**Arabidopsis thaliana At4g21580 (Enoyl reductase (ER) domain-containing protein)**

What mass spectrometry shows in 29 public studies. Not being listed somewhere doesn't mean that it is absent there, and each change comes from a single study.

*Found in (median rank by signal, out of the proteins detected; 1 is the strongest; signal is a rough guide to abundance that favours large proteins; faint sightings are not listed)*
leaf epidermis [rank 540 of 3700 (1 study)]
root [rank 710 of 5700 (4 studies, 380 to 1200)]
seed [rank 360 of 1000 (1 study)]
leaf epidermis (Arabidopsis thaliana with Fusarium graminearum) [rank 700 of 3600 (1 study)]
shoot [rank 810 of 3700 (3 studies, 410 to 1900)]
whole plant [rank 910 of 4500 (4 studies, 800 to 1000)]
dry seed [rank 900 of 2800 (1 study)]
seedling [rank 1200 of 4300 (7 studies, 940 to 2400)]
seedling (Arabidopsis thaliana with Actinacidiphila bryophytorum) [rank 900 of 2400 (1 study)]
seedling (Arabidopsis thaliana with Actinacidiphila cocklensis) [rank 960 of 2400 (1 study)]
leaf [rank 1200 of 3000 (7 studies, 840 to 1900)]
rosette [rank 1700 of 4000 (2 studies, 1000 to 2400)]

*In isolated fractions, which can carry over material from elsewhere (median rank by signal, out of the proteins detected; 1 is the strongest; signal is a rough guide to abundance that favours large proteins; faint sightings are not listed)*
cell suspension culture, soluble fraction [rank 690 of 6000 (1 study)]
hypocotyl, cytosol [rank 560 of 2900 (1 study)]

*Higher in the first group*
leaves of 28-day-old Arabidopsis thaliana plants | pNHP1 line vs wild type | 1.7x (n=3)
leaves of 28-day-old Arabidopsis thaliana plants | pNHP2 line vs wild type | 1.8x (n=3)
whole seedlings of Arabidopsis thaliana Col-0 grown 3 days in the dark | 72 h white light vs 0 h (etiolated) | 1.6x (n=3)
whole seedlings of Arabidopsis thaliana Col-0 grown 3 days in the dark | 96 h white light vs 0 h (etiolated) | 1.5x (n=3)
seedlings of Arabidopsis thaliana Col-0 | 150 mM NaCl for 2 days vs untreated, in Col-0 | 1.7x (n=3)
Arabidopsis thaliana Col-0 plants | nitrogen starvation vs control with nitrogen | 1.7x (n=4)
Arabidopsis thaliana plants | carbon starvation vs control with carbon, in atg5 knockout | 1.7x (n=4)
Arabidopsis thaliana plants | nitrogen starvation vs control with nitrogen, in atg5 knockout | 2x (n=4)
Arabidopsis thaliana plants | carbon starvation vs control with carbon, in atg7 knockout | 1.6x (n=4); this study has 3 more such comparisons